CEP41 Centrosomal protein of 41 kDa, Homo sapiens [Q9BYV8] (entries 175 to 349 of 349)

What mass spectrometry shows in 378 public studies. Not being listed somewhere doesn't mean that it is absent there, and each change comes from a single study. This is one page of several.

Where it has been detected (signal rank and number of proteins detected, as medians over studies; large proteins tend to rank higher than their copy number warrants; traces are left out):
* A549 cells (Homo sapiens with Simian adenovirus Y25 with Severe acute respiratory syndrome coronavirus 2): rank 4000 of 6400 (1 study)
* BT-474 cells: rank 4200 of 7300 (2 studies, 2200 to 6300)
* ARPE-19 cells: rank 4500 of 8300 (1 study)
* lentoid bodies: rank 4600 of 8700 (1 study)
* HCT116 cells: rank 4500 of 8200 (4 studies, 4300 to 5600)
* A549-ACE2 cells (Homo sapiens with Severe acute respiratory syndrome coronavirus 2): rank 3900 of 6000 (2 studies, 3500 to 4300)
* Huh7 cells (Homo sapiens with MERS coronavirus): rank 4200 of 6900 (1 study)
* A549-ACE2 cells: rank 4000 of 6000 (2 studies, 3600 to 4300)
* pancreas: rank 4100 of 6400 (2 studies, 4000 to 4200)
* hTERT RPE-1 cells: rank 4600 of 7800 (2 studies, 4200 to 4900)
* luminal progenitor cells: rank 3900 of 5800 (1 study)
* A549-hACE2 cells: rank 4200 of 6700 (1 study)
* NCI-H1975 cells: rank 4600 of 7900 (1 study)
* A431 cells: rank 4600 of 8000 (2 studies, 4200 to 5000)
* induced pluripotent stem cells: rank 4600 of 7900 (8 studies, middle half 4300 to 5000)
* HT-1080 cells: rank 4800 of 8500 (2 studies, 4300 to 5300)
* MEG-01 cells: rank 4500 of 7400 (1 study)
* KG-1 cells: rank 4000 of 6000 (1 study)
* LNCaP cells: rank 4600 of 7600 (2 studies, 4000 to 5200)
* SEM cells: rank 4800 of 8100 (1 study)
* HepG2 cells: rank 4700 of 7700 (3 studies, 620 to 5500)
* AC16 cells: rank 4300 of 6500 (2 studies, 4200 to 4400)
* ovarian tumor: rank 4600 of 7300 (1 study)
* KM12SM cells: rank 4400 of 6700 (1 study)
* HUVEC-CS cells: rank 4100 of 5900 (1 study)
* A549-hACE2 cells (Homo sapiens with Severe acute respiratory syndrome coronavirus 2): rank 4400 of 6700 (1 study)
* NCI-H2030 cells: rank 4300 of 6200 (1 study)
* iPSC-derived macrophages: rank 5200 of 9100 (1 study)
* MM.1S cells: rank 4500 of 7000 (3 studies, 4100 to 4600)
* colon cancer cells: rank 4200 of 6100 (1 study)
* SW620 cells: rank 4700 of 7300 (2 studies, 4600 to 4700)
* NALM-6 cells: rank 4900 of 8100 (1 study)
* A2780 cells: rank 4700 of 7300 (1 study)
* HFFF2 cells (Homo sapiens with Human betaherpesvirus 5): rank 4500 of 6800 (1 study)
* KM12C cells: rank 4500 of 6800 (1 study)
* THP-1 cells: rank 4400 of 6400 (3 studies, 3500 to 4700)
* dermal fibroblasts: rank 4400 of 6400 (3 studies, 810 to 4900)
* SUM159PT cells: rank 4700 of 7200 (1 study)
* MFM223 and MDA-MB-231 cells: rank 4600 of 6900 (1 study)
* CD8+ CAR-T cells: rank 4400 of 6400 (1 study)
* GP2d cells: rank 4600 of 6700 (1 study)
* A-498 cells: rank 4800 of 7400 (1 study)
* BJ-5ta cells: rank 4500 of 6400 (1 study)
* U2OS cells: rank 4600 of 6600 (5 studies, 1700 to 5500)
* HT-29 cells: rank 5200 of 8300 (2 studies, 4200 to 6100)
* CD4+ T cells: rank 5000 of 7700 (2 studies, 5000 to 5100)
* Ewing sarcoma cells: rank 5000 of 7300 (1 study)
* cholangiocytes: rank 5100 of 7500 (1 study)
* SK-MEL-147 cells: rank 5200 of 8000 (1 study)
* lung: rank 5800 of 9800 (2 studies, 5700 to 6000)
* HUVEC: rank 5600 of 8900 (2 studies, 5400 to 5800)
* HMC3 cells: rank 5400 of 8200 (1 study)
* LPS141 cells: rank 5400 of 8200 (1 study)
* BLM cells: rank 5300 of 7700 (1 study)
* brain endothelial cells: rank 5600 of 8500 (1 study)
* blood outgrowth endothelial cells: rank 5600 of 8300 (1 study)
* OPM-2 cells: rank 5500 of 8100 (1 study)
* MCF10A cells: rank 5600 of 8400 (2 studies, 5100 to 6100)
* DLD-1 cells: rank 5900 of 9300 (2 studies, 5700 to 6100)
* endothelial colony forming cells: rank 5600 of 8300 (1 study)
* PANC-1 cells: rank 5400 of 7800 (3 studies, 4100 to 5500)
* cardiac endothelial cells: rank 5700 of 8400 (1 study)
* JJN-3 cells: rank 5800 of 8400 (1 study)
* lymphoma cell lines: rank 6000 of 9100 (1 study)
* kidney endothelial cells: rank 5900 of 8500 (1 study)
* aortic endothelial cells: rank 6000 of 8600 (1 study)
* colorectal tumor: rank 6900 of 10000 (1 study)

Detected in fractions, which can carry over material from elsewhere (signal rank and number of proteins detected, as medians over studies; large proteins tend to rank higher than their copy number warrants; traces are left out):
* KE-37 cells, centrosomes: rank 180 of 3000 (1 study)

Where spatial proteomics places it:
* nucleus (UniProt gives cytoplasm and cytoskeleton): U2OS cells, CFBE41o- cells

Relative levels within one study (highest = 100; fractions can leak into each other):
* HCC1187 cells 100, HCC1954 cells 80, HCC1569 cells 78, BT-549 cells 78, down to LCC2 cells 47
* MDA-MB-157 cells 100, HCC38 cells 81, SUM149PT cells 78, MCF7 cells 64, down to CAL-51 cells 29
* MDA-MB-231 cells 100, BT-549 cells 88, HCC1599 cells 62, HCC1937 cells 61, down to MDA-MB-453 cells 35
* SK-MEL-1 cells 100, SK-MEL-3 cells 93, SH-4 cells 67, A375 cells 63, down to RPMI-7951 cells 44
* TT cells 100, COR-L24 cells 65, KYSE-270 cells 8, SU.86.86 cells 4
* SK-N-AS cells 100, HEK293T cells 51, Jurkat cells 42, CAL-33 cells 39
* RPE1 cells 100, HEK293T cells 66, U2OS cells 61, HCT116 cells 46
* PH5CH hepatocytes 100, SNU-182 cells 86, SNU-387 cells 81, Hep3B cells 70, down to HepG2 cells 27
* PH5CH-LTm cells 100, PH5CH cells 99, PH5CM-LTb1 cells 86, SNU-182 cells 86, down to HepG2 cells 27
* GIN28 cells 100, GIN31 cells 97, GIN8 cells 88
* GIN31 cells membranes 100, GIN8 cells membranes 98, GIN28 cells membranes 72, astrocytes membranes 33

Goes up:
* surgically resected breast tissue from patients with triple-negative breast cancer; triple-negative breast tumor vs matched adjacent non-tumor tissue: 1.8x (n=9)
* human BT-549 breast cancer cells vs human MCF-10A breast epithelial cells; BT-549 triple-negative breast cancer cells vs non-tumorigenic MCF-10A cells: 6.8x (n=9)
* chondrocytes freshly isolated from knee cartilage of people with osteoarthritis; high-grade (degraded) vs low-grade (intact) cartilage from the same patients: 1.3x (n=68)
* human cerebral organoids derived from stem cells; day 43 vs day 0 of differentiation: 2x (n=4)
* 10-week cortical organoids differentiated from human induced pluripotent stem cells vs human induced pluripotent stem cells (UCLiOO017-A-1 line); cortical organoids (IDMA medium) vs undifferentiated iPSCs: 1.5x (n=3)
* human neural stem cells differentiated in culture for 14 days vs human neural stem cells in culture; 14 days of differentiation (PBS) vs undifferentiated: 1.8x (n=3)
* embryoid bodies differentiated from human hi12 iPSCs vs human hi12 induced pluripotent stem cells; embryoid bodies vs iPSCs: 1.4x (n=3)
* embryoid bodies differentiated from human H9 embryonic stem cells vs human H9 embryonic stem cells; embryoid body differentiation vs undifferentiated stem cells: 1.4x (n=3)
* human FreeStyle 293-F (HEK293) suspension cells; AAV5 triple transfection (72 h) vs mock transfection: 1.8x (n=3)
* human hiPSC-derived Ngn2-induced neurons vs human hiPSCs; Ngn2-induced neurons (18 days) vs hiPSCs: 3.2x (n=2)
* H9 human embryonic stem cells differentiating into induced neurons by NGN2 induction; day 6 vs day 0 of neuronal differentiation: 1.7x (n=2)
* H9 human embryonic stem cells differentiating into induced neurons by NGN2 induction; day 10 vs day 0 of neuronal differentiation: 1.8x (n=2)
* H9 human embryonic stem cells differentiating into induced neurons by NGN2 induction; day 12 vs day 0 of neuronal differentiation: 2.3x (n=2)
* human iPSC-derived NGN2-induced glial-free excitatory neurons (igNeurons) differentiated from iPSCs; 9 days of differentiation vs undifferentiated iPSCs: 5.6x (n=3)
* human iPSC-derived NGN2-induced glial-free excitatory neurons (igNeurons) differentiated from iPSCs; day 40 neurons vs undifferentiated iPSCs: 4.2x (n=3)
* human iPSC-derived cells carrying doxycycline-inducible NGN2, cultured feeder-free; day 7 of neuronal induction vs undifferentiated iPSCs: 3x (n=3)
* human iPSC-derived cells carrying doxycycline-inducible NGN2, cultured feeder-free; day 14 of neuronal induction vs undifferentiated iPSCs: 3x (n=3)
* human KOLF2.1J iPSCs differentiated into neurons in culture; day 10 of neuronal differentiation vs undifferentiated iPSCs: 2.7x (n=5)
* human KOLF2.1J iPSCs differentiated into neurons in culture; day 14 of neuronal differentiation vs undifferentiated iPSCs: 3.9x (n=5)
* human KOLF2.1J iPSCs differentiated into neurons in culture; day 21 of neuronal differentiation vs undifferentiated iPSCs: 4.2x (n=5)
* human KOLF2.1J iPSCs differentiated into neurons in culture; day 28 of neuronal differentiation vs undifferentiated iPSCs: 3.7x (n=5)
* human K029A melanoma cells; chronic BRAF-inhibitor resistant vs parental, both DMSO-treated: 1.6x (n=3)
* human LUHMES cells differentiated towards neurons in culture; day 15 of differentiation vs day 0, wild type: 2.3x (n=3)
* human MDA-MB-231 breast cancer cells vs human MCF-10A breast epithelial cells; MDA-MB-231 triple-negative breast cancer cells vs non-tumorigenic MCF-10A cells: 6.6x (n=9)
* human MDA-MB-231 triple-negative breast cancer cells; radioresistant vs parental (radiosensitive): 2.7x (n=3)
* human PSN1 pancreatic cancer cells; JNJ-64619178 plus indisulam (96 h) vs DMSO: 1.6x (n=8)
* human RD embryonal rhabdomyosarcoma cells; STAU1 knockdown vs control: 1.7x (n=3)
* in vitro differentiated human SGBS adipocytes; 10 µM TBBPA vs DMSO (8 days): 1.8x (n=4)
* human SH-SY5Y neuroblastoma cells; retinoic acid (7 days) vs vehicle: 1.6x (n=3)
* human SH-SY5Y neuroblastoma cells; differentiated vs undifferentiated, wild type: 1.7x (n=3)
* human pluripotent stem cells differentiating into cerebral organoids; 4 days vs 0 min of differentiation: 1.3x (n=4)
* human pluripotent stem cells differentiating into cerebral organoids; 8 days vs 0 min of differentiation: 1.7x (n=4)
* human U-2 OS osteosarcoma cells; CPSF6 knockdown vs non-silencing control, both at 37 °C: 2x (n=4)
* human U-2 OS osteosarcoma cells; CPSF6 knockdown vs non-silencing control, both at 39 °C: 1.6x (n=4)

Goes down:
* human 1BR3-hTERT immortalized fibroblasts; 6 Gy irradiation (48 h) vs untreated, in PBRM1 knockout cells: 1.5x (n=2)
* human A375 melanoma cells; CR-1-31-B (10 nM, 36 h) vs DMSO: 2.1x (n=4)
* BRAF-inhibitor-resistant human A375R melanoma cells selected with PLX4032; CR-1-31-B (10 nM, 36 h) vs DMSO: 1.8x (n=4)
* human A549 lung adenocarcinoma cells; bleomycin (60 ug/mL, 72 h) vs DMSO control: 1.5x (n=5)
* human ASC/TERT1 adipose-derived mesenchymal stem cells carrying an empty vector; osteogenic induction for 14 days vs growth medium (day 0), mock control cells: 2.1x (n=3)
* differentiated epithelial cells of human colon organoids grown in vitro vs stem cells of human colon organoids grown in vitro; differentiated cells vs stem cells: 2.5x (n=3)
* primary human coronary artery endothelial cells cultured for 7 days; 1% O2 vs 20% O2 for 7 days: quantified only in 20% O2 (n=5)
* adipocytes differentiated in culture from stromal vascular fraction cells of human subcutaneous adipose tissue; rosiglitazone vs solvent control: 1.9x (n=7)
* FACS-sorted erythroid cells from in vitro differentiation of human CD34+ hematopoietic stem and progenitor cells; orthochromatic stage vs polychromatophilic stage: 2.1x (n=4)
* laser-microdissected epithelial cells from human fallopian tube lesions and high-grade serous carcinoma; STIL vs FOXJ1-negative epithelium: 2x (n=8)
* human HEK293 Flp-In T-REx cells; ATP5MG-tFT expression vs no fusion protein: quantified only in no fusion (n=4)
* human Huh7 cells; 10 µM DUBTAC A1 (48 h) vs DMSO: 2x (n=3)
* induced hepatocytes differentiated from human iPSCs in culture vs human induced pluripotent stem cells; induced hepatocytes vs iPSCs, both control: quantified only in iPSC control (n=5)
* H9 human embryonic stem cells differentiating into induced neurons by NGN2 induction; day 1 vs day 0 of neuronal differentiation: 1.4x (n=2)
* human Ff-I01 iPSCs differentiated into hepatocyte-like cells in 2D culture; day 7 of differentiation vs day 0 iPSCs: 2.1x (n=3)
* human Ff-I01 iPSCs differentiated into hepatocyte-like cells in 2D culture; day 9 of differentiation vs day 0 iPSCs: 2.3x (n=3)
* human Ff-I01 iPSCs differentiated into hepatocyte-like cells in 2D culture; day 11 of differentiation vs day 0 iPSCs: 2.2x (n=3)
* human Ff-I01 iPSCs differentiated into hepatocyte-like cells in 2D culture; day 13 of differentiation vs day 0 iPSCs: 3.2x (n=3); this study has 2 more such comparisons
* human K029A melanoma cells; pitavastatin (24 h) vs DMSO, in BRAF-inhibitor resistant cells: 1.3x (n=3)
* immortalized human KM155C25 skeletal muscle satellite cells; differentiation day 2 (48 h) vs proliferating myoblasts (day -1): 1.4x (n=3)
* immortalized human KM155C25 skeletal muscle satellite cells; differentiation day 3 (72 h) vs proliferating myoblasts (day -1): 1.4x (n=3)
* immortalized human KM155C25 skeletal muscle satellite cells; differentiation day 4 (96 h) vs proliferating myoblasts (day -1): 1.5x (n=3)
* human MCF7 breast cancer cells; STARD7 shRNA knockdown vs control shRNA: 1.7x (n=3)
* human MCF7 breast cancer cells; long-term estrogen-deprived (LTED) vs parental, both serum-starved and unstimulated: 1.8x (n=3)
* human MCF7 breast cancer cells; long-term estrogen-deprived (LTED) cells in their own estrogen-free medium vs parental cells in normal medium: 1.8x (n=3)
* human MCF7 breast cancer cells; long-term estrogen deprivation vs parental regular medium: 1.7x (n=3)
* human MDA-MB-231 breast cancer cells; palbociclib (7 days) vs DMSO, in serum-containing medium: 1.5x (n=2)
* human MDA-MB-231 breast cancer cells; palbociclib (7 days) vs DMSO, serum-free medium for the last 24 h: 1.4x (n=3)
* human MiaPaCa-2 pancreatic cancer cells; WEHI-092 (10 µM, 24 h) vs DMSO: 1.7x (n=5)
* human PaTu-8902 pancreatic cancer cells; 5 uM brequinar (24 h) vs DMSO: 1.3x (n=3)
* human PaTu-8902 pancreatic cancer cells; 500 nM brequinar (7 days) vs DMSO: 1.8x (n=3)
* human PaTu-8902 pancreatic cancer cells; 5 uM brequinar (7 days) vs DMSO: 1.7x (n=3)
* human ReNcell neural stem cells differentiated into neurons; day 18 vs day 0 of neuronal induction, 3D culture: 1.6x (n=2)
* human RPE1 cells arrested in G1 with palbociclib; palbociclib alone (enlarged) vs palbociclib plus Torin1 for 6 days: 1.4x (n=3)
* human SUM159 breast cancer cells; MZ1-resistant vs parental: 1.6x (n=4)
* in vitro stimulated primary human T cells; chronic vs acute stimulation at day 6: 1.9x (n=3)
* human U-2 OS osteosarcoma cells; 32 °C vs 37 °C in non-silencing control cells: quantified only in control 37 °C (n=4)

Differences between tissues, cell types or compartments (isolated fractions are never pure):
* cortical brain tissue of healthy adult humans; isolated cerebral vessels vs bulk cortical tissue: 6.3x lower (n=4)
* Homo sapiens cultured cells; nucleus vs cytoplasm in mock-infected cells: 43x higher (n=4)
* laser-microdissected epithelial cells from human fallopian tube lesions and high-grade serous carcinoma; FOXJ1-positive vs FOXJ1-negative epithelium: 2.4x higher (n=25)
* Homo sapiens; fibroblasts vs iPSCs: 1.7x higher (n=3)
* Homo sapiens; HepG2 cells vs PH5CH hepatocytes: 3.7x lower (n=3)
* Homo sapiens; HLE cells vs PH5CH hepatocytes: 2.1x lower (n=3)
* Homo sapiens; HT-29 cells vs iPSCs: 1.3x lower (n=3)
* Homo sapiens iPSC-derived cortical neurons; neurites vs somata, wild-type ZNF804A: 2.4x higher (n=5)
* Homo sapiens; fibroblast-like synoviocytes vs mesenchymal stromal cells: 1.9x lower (n=5)

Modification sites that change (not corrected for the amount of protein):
* S119 phosphorylation (Q9BYV8): human ML-1 cells; 10% serum (10 min) vs untreated: 110x lower (n=4)
* S121 phosphorylation (Q9BYV8): human ML-1 cells; 10% serum (10 min) vs untreated: 62x higher (n=4)
* S333 phosphorylation (Q9BYV8): human BL-2 Burkitt lymphoma cells; 30 min anti-IgM stimulation vs unstimulated, both with DMSO solvent: 2.2x higher (n=2)
* S333 phosphorylation (Q9BYV8): human RPE-1 retinal pigment epithelial cells; DYRK1A(WT)-SFB overexpression vs parental: 2.3x lower (n=4)
* S333 phosphorylation (Q9BYV8): human RPE-1 retinal pigment epithelial cells; kinase-dead DYRK1A(K188R)-SFB vs wild-type DYRK1A-SFB overexpression: 2.2x higher (n=4)
* S337 phosphorylation (Q9BYV8): human pluripotent stem cells differentiating into cerebral organoids; 8 days vs 0 min of differentiation: 1.7x higher (n=4)
* S35 phosphorylation (Q9BYV8): human BL-2 Burkitt lymphoma cells; 30 min anti-IgM stimulation vs unstimulated, both with DMSO solvent: 1.4x higher (n=2)
* S363 phosphorylation (Q9BYV8): human 59M ovarian cancer cells; CT45 siRNA vs control siRNA, untreated: 1.8x lower (n=4)
* S363 phosphorylation (Q9BYV8): human A549 cells; HBSS starvation (1 h) vs fed DMEM: 2.4x higher (n=6)
* S363 phosphorylation (Q9BYV8): human HaCaT cells; 10% serum (10 min) vs untreated: 2.2x higher (n=4)
* S363 phosphorylation (Q9BYV8): human ML-1 cells; 10% serum (10 min) vs untreated: 2x higher (n=4)
* S363 phosphorylation (Q9BYV8): human OVCAR5 ovarian cancer cells; cisplatin for 24 h vs untreated, V5-CT45 cells: 2.4x lower (n=4)
* S96 phosphorylation (Q9BYV8): human OVCAR5 ovarian cancer cells; cisplatin for 24 h vs untreated, V5-CT45 cells: quantified only in CT45 cisplatin 24h (n=4)
* S99 phosphorylation (Q9BYV8): human RPE1 epithelial cells; DYRK1B-SFB overexpression (doxycycline, 36 h) vs DYRK1B control line: 1.7x lower (n=2)
* S99 phosphorylation (Q9BYV8): human RPE-1 retinal pigment epithelial cells; DYRK1A(WT)-SFB overexpression vs parental: 1.5x lower (n=4)